Title: 3-isopropylmalate dehydratase small subunit 2 (leuD2) in Bordetella pertussis [Q7VY74]

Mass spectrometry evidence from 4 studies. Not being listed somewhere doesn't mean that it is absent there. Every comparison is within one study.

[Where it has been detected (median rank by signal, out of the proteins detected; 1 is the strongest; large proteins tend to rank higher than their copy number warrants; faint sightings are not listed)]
cultured cells [rank 320 of 1500 (4 studies, 200 to 650)]

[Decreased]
iron-depleted vs iron-replete medium, wild type [Bordetella pertussis Tohama I cultured in Steiner-Scholte medium]: 6.8× (n=4)
iron-depleted vs iron-replete medium, hfq mutant [Bordetella pertussis Tohama I cultured in Steiner-Scholte medium]: 8.6× (n=4)